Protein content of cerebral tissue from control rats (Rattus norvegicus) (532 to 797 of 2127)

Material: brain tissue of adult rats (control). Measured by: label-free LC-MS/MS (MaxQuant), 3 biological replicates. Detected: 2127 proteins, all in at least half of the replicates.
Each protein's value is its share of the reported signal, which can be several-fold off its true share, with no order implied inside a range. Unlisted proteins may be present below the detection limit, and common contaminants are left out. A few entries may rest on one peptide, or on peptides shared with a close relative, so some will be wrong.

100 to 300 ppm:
symbol	protein_name
A0A0G2JUX5	
A0A0G2K5U6	
A0A0G2K6J5	
A0A0G2K7W7	
A0A0H2UHT6	
Abi1	Abl interactor 1
Abr	Active breakpoint cluster region-related protein
Acat2	Acetyl-CoA acetyltransferase, cytosolic
Aco1	Cytoplasmic aconitate hydratase
Acot9	Acyl-CoA thioesterase 9
Acsf2	Medium-chain acyl-CoA ligase ACSF2, mitochondrial
Ahsa1	Activator of 90 kDa heat shock protein ATPase homolog 1
Ak5	Adenylate kinase isoenzyme 5
Akap5	A-kinase anchoring protein 5
Aldh1l1	Cytosolic 10-formyltetrahydrofolate dehydrogenase
Aldh7a1	Alpha-aminoadipic semialdehyde dehydrogenase
Aldh9a1	4-trimethylaminobutyraldehyde dehydrogenase
Anxa3	Annexin A3
Ap1b1	AP complex subunit beta
Ap3d1	AP-3 complex subunit delta-1
Ap3m2	AP-3 complex subunit mu-2
Appl1	Adaptor protein, phosphotyrosine interacting with PH domain and leucine zipper 1
Arpc5l	Actin-related protein 2/3 complex subunit 5-like protein
Atp5f1e	ATP synthase F(1) complex subunit epsilon, mitochondrial
Atp5if1	ATPase inhibitor, mitochondrial
Atp5me	ATP synthase F(0) complex subunit e, mitochondrial
Atp5mk	ATP synthase F(0) complex subunit k, mitochondrial
Atp6v1f	V-type proton ATPase subunit F
Atp8a1	Phospholipid-transporting ATPase
B0BN65	
B2RZD4	
B5DF65	
Blmh	Bleomycin hydrolase
Brk1	Protein BRICK1
Ca1	Carbonic anhydrase 1
Cab39	Calcium binding protein 39
Cacybp	Calcyclin-binding protein
Calb1	Calbindin
Camk2d	Calcium/calmodulin-dependent protein kinase type II subunit delta
Camk4	Calcium/calmodulin-dependent protein kinase type IV
Capn2	Calpain-2 catalytic subunit
Cd81	Tetraspanin
Cdk5	Cyclin-dependent kinase 5
Clip2	CAP-GLY domain containing linker protein 2
Cops4	COP9 signalosome complex subunit 4
Cox7a2	Cytochrome c oxidase subunit 7A2, mitochondrial
Cox7c	Cytochrome c oxidase subunit 7C, mitochondrial
Crip2	Cysteine-rich protein 2
Crk	Adapter molecule crk
Csrp1	Cysteine and glycine-rich protein 1
Cst3	Cystatin-C
Ctbp1	C-terminal binding protein 1
Ctsb	Cathepsin B
Cttn	Src substrate cortactin
D3ZC84	
D3ZP47	
D4AE00	
Dbnl	Drebrin-like protein
Ddb1	Damage-specific DNA binding protein 1
Dlg2	Disks large homolog 2
Dlg4	Disks large homolog 4
Dpp3	Dipeptidyl peptidase 3
Dusp3	Dual specificity protein phosphatase
Dync1li1	Dynein light intermediate chain
Dynlrb1	Dynein light chain roadblock-type 1
Eea1	Early endosome antigen 1
Eef1d	Elongation factor 1-delta
Efhd2	EF-hand domain-containing protein D2
Eif4b	Eukaryotic translation initiation factor 4B
Eif4h	Eukaryotic translation initiation factor 4H
Epn1	Epsin-1
Etfa	Electron transfer flavoprotein subunit alpha, mitochondrial
Etfb	Electron transfer flavoprotein subunit beta
Ezr	Ezrin
Fahd2a	Oxaloacetate tautomerase Fahd2a, mitochondrial
Fis1	Mitochondrial fission 1 protein
Ganab	Glucosidase II alpha subunit
Gars1	Glycine--tRNA ligase
Git1	ARF GTPase-activating protein GIT1
Glod4	Glyoxalase domain-containing protein 4
GLTP	Glycolipid transfer protein
Gmfb	Glia maturation factor beta
Gnai1	Guanine nucleotide-binding protein G(i) subunit alpha-1
Gnb5	Guanine nucleotide-binding protein subunit beta-5
Gng2	Guanine nucleotide-binding protein subunit gamma
Gng3	Guanine nucleotide-binding protein subunit gamma
Gpd1l	Glycerol-3-phosphate dehydrogenase [NAD(+)]
Gpm6b	Glycoprotein m6b
Gsn	Gelsolin
Hapln1	Hyaluronan and proteoglycan link protein 1
Hibadh	3-hydroxyisobutyrate dehydrogenase, mitochondrial
Hnrnpa2b1	Heterogeneous nuclear ribonucleoproteins A2/B1
Hnrnpd	Heterogeneous nuclear ribonucleoprotein D0
Hnrnpm	Heterogeneous nuclear ribonucleoprotein M
Ipo5	Importin 5
Itpa	Inosine triphosphate pyrophosphatase
Kif1a	Kinesin-like protein KIF1A
Kif21a	Kinesin-like protein KIF21A
Lancl2	LanC-like protein 2
Lgalsl	Galectin
Lsamp	Limbic system-associated membrane protein
Lxn	Latexin
Lypla2	Acyl-protein thioesterase 2
Maoa	Amine oxidase
Maob	Amine oxidase [flavin-containing] B
Map2k4	Dual specificity mitogen-activated protein kinase kinase 4
Map4	Microtubule-associated protein
Mapk10	Stress-activated protein kinase JNK
Marcks	Myristoylated alanine-rich C-kinase substrate
Me3	Malic enzyme
Mgll	Monoglyceride lipase
Msn	Moesin
Nap1l4	Nucleosome assembly protein 1-like 4
Napa	Alpha-soluble NSF attachment protein
Nars1	Asparagine--tRNA ligase, cytoplasmic
Naxe	NAD(P)H-hydrate epimerase
Ncl	Nucleolin
Ndufa13	NADH dehydrogenase [ubiquinone] 1 alpha subcomplex subunit 13
Ndufa2	NADH dehydrogenase [ubiquinone] 1 alpha subcomplex subunit 2
Ndufa6	NADH dehydrogenase [ubiquinone] 1 alpha subcomplex subunit 6
Ndufa8	NADH dehydrogenase [ubiquinone] 1 alpha subcomplex subunit 8
Ndufb8	NADH dehydrogenase [ubiquinone] 1 beta subcomplex subunit 8, mitochondrial
Ndufb9	NADH dehydrogenase [ubiquinone] 1 beta subcomplex subunit 9
Ndufs4	NADH dehydrogenase [ubiquinone] iron-sulfur protein 4, mitochondrial
Ndufs5	NADH dehydrogenase [ubiquinone] iron-sulfur protein 5
Ndufv2	NADH dehydrogenase [ubiquinone] flavoprotein 2, mitochondrial
Necap1	Adaptin ear-binding coat-associated protein 1
Nudc	Nuclear migration protein nudC
Nudt3	Diphosphoinositol polyphosphate phosphohydrolase 1
Oat	Ornithine aminotransferase, mitochondrial
Ogt	UDP-N-acetylglucosamine--peptide N-acetylglucosaminyltransferase 110 kDa subunit
Opa1	Dynamin-like GTPase OPA1, mitochondrial
Opcml	Opioid-binding protein/cell adhesion molecule
Pacs1	Phosphofurin acidic cluster sorting protein 1
Pak3	Serine/threonine-protein kinase PAK 3
Pcsk1n	ProSAAS
Pdcd6ip	Programmed cell death 6-interacting protein
Pdhx	Dihydrolipoamide acetyltransferase component of pyruvate dehydrogenase complex
Pgd	6-phosphogluconate dehydrogenase, decarboxylating
Pgm3	Phosphoacetylglucosamine mutase
Pgrmc1	Membrane-associated progesterone receptor component 1
Phactr1	Phosphatase and actin regulator 1
Pip5k1c	1-phosphatidylinositol-4-phosphate 5-kinase
Ppib	Peptidyl-prolyl cis-trans isomerase B
Ppm1e	Protein phosphatase 1E
Ppme1	Protein phosphatase methylesterase 1
Ppt1	Palmitoyl-protein thioesterase 1
Prep	Prolyl endopeptidase
Prkacb	cAMP-dependent protein kinase catalytic subunit beta
Prkar2a	cAMP-dependent protein kinase type II-alpha regulatory subunit
Prkce	Protein kinase C epsilon type
Prkcsh	Glucosidase 2 subunit beta
Prpsap2	Phosphoribosyl pyrophosphate synthase-associated protein 2
Psap	Prosaposin
Psma2	Proteasome subunit alpha type-2
Psma3	Proteasome subunit alpha type
Psma6	Proteasome subunit alpha type-6
Psmb6l1	Proteasome subunit beta
Psmc1	26S proteasome regulatory subunit 4
Psmc3	26S proteasome regulatory subunit 6A
Psmc5	26S proteasome regulatory subunit 8
Psmc6	26S proteasome regulatory subunit 10B
Psmd1	26S proteasome non-ATPase regulatory subunit 1
Psmd12	26S proteasome non-ATPase regulatory subunit 12
Ptk2b	Protein-tyrosine kinase 2-beta
Ptpn11	Tyrosine-protein phosphatase non-receptor type 11
Q5PQZ9	
Q5RJN0	
Q6AYS2	
Rab1b	small monomeric GTPase
Rab3c	Ras-related protein Rab-3C
Rab5b	small monomeric GTPase
Rala	Ras-related protein Ral-A
Reep5	Receptor expression-enhancing protein 5
Rnpep	Aminopeptidase B
Rock2	Rho-associated protein kinase
Rpl10	Large ribosomal subunit protein uL16
Rpl10a	Large ribosomal subunit protein uL1
Rpl11	Large ribosomal subunit protein uL5
Rpl12	Large ribosomal subunit protein uL11
Rpl13a	Large ribosomal subunit protein uL13
Rpl14	Large ribosomal subunit protein eL14
Rpl18	Ribosomal protein L18
Rpl23al1	Large ribosomal subunit protein uL23
Rpl26	Large ribosomal subunit protein uL24
Rpl27	Large ribosomal subunit protein eL27
Rpl6	60S ribosomal protein L6
Rpl7a	60S ribosomal protein L7a
Rpl8	Large ribosomal subunit protein uL2
Rplp0	Large ribosomal subunit protein uL10
Rplp2l2	Large ribosomal subunit protein P2
Rps12	40S ribosomal protein S12
Rps13	Small ribosomal subunit protein uS15
Rps15	Small ribosomal subunit protein uS19
Rps16	Small ribosomal subunit protein uS9
Rps17	Small ribosomal subunit protein eS17
Rps25l3	40S ribosomal protein S25
Rps5	Small ribosomal subunit protein uS7
Rps6	40S ribosomal protein S6
Rps9	Small ribosomal subunit protein uS4
Rpsa	Small ribosomal subunit protein uS2
Sars1	Serine--tRNA ligase, cytoplasmic
Scamp1	Secretory carrier-associated membrane protein
Sccpdh	Saccharopine dehydrogenase-like oxidoreductase
Sec14l2	SEC14-like 2 (S. cerevisiae)
Sec23a	Protein transport protein SEC23
Sec31a	Protein transport protein Sec31A
Sept9	Septin-9
Serbp1	SERPINE1 mRNA-binding protein 1
Sfxn5	Sideroflexin-5
Sgta	Small glutamine-rich tetratricopeptide repeat-containing protein alpha
Sh3gl1	Endophilin-A2
Sirpa	Tyrosine-protein phosphatase non-receptor type substrate 1
Srcin1	SRC kinase signaling inhibitor 1
Sri	LOC683667 protein
Syngap1	Ras/Rap GTPase-activating protein SynGAP
Tbcb	Tubulin-folding cofactor B
Tceal6	Transcription elongation factor A like 3
Thop1	Thimet oligopeptidase
Tln2	Talin 2
Tmod2	Tropomodulin-2
Tmsb4x	Thymosin beta-4
Tom1l2	Target of myb1 like 2 membrane trafficking protein
Trim2	Tripartite motif-containing protein 2
Txnl1	Thioredoxin-like protein 1
Ube2o	Ubiquitin-conjugating enzyme E2O
Ubr4	Ubiquitin protein ligase E3 component n-recognin 4
Ugp2	UTP--glucose-1-phosphate uridylyltransferase
Utrn	Utrophin
Vapb	Vesicle-associated membrane protein-associated protein B
Vat1	Synaptic vesicle membrane protein VAT-1 homolog
Wars1	Tryptophan--tRNA ligase, cytoplasmic
Wdr47	WD repeat domain 47
Xpnpep1	Xaa-Pro aminopeptidase 1

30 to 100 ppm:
gene	description
A0A096MJ90	
Acsbg1	Long-chain-fatty-acid--CoA ligase ACSBG1
Ak4	Adenylate kinase 4, mitochondrial
Arl3	ADP-ribosylation factor-like protein 3
Cadm3	Cell adhesion molecule 3
Cox7a2l	Cytochrome c oxidase subunit 7A2-like, mitochondrial
Ddx1	ATP-dependent RNA helicase DDX1
Dnaja2	DnaJ homolog subfamily A member 2
Eloc	Elongin-C
Fkbp3	peptidylprolyl isomerase
Fth1	Ferritin
Gdap1l1	Ganglioside-induced differentiation-associated protein 1-like 1
Hadha	Trifunctional enzyme subunit alpha, mitochondrial
Hebp1	Heme-binding protein 1
Ivd	Isovaleryl-CoA dehydrogenase, mitochondrial
Kif2a	Kinesin-like protein KIF2A
Letm1	Mitochondrial proton/calcium exchanger protein
Lta4h	Leukotriene A-4 hydrolase
M0R776	
Ndufa7	NADH dehydrogenase [ubiquinone] 1 alpha subcomplex subunit 7
Pclo	Protein piccolo
Q5U2S7	
Rap1gap	Rap1 GTPase-activating protein
Rpl23	Large ribosomal subunit protein uL14
Rps11	Small ribosomal subunit protein uS17
Rps23	Small ribosomal subunit protein uS12
Slc3a2	Amino acid transporter heavy chain SLC3A2
Snx3	Sorting nexin-3
Tagln	Transgelin
Usp14	Ubiquitin carboxyl-terminal hydrolase
Vps29	Vacuolar protein sorting-associated protein 29
Xpo1	Exportin-1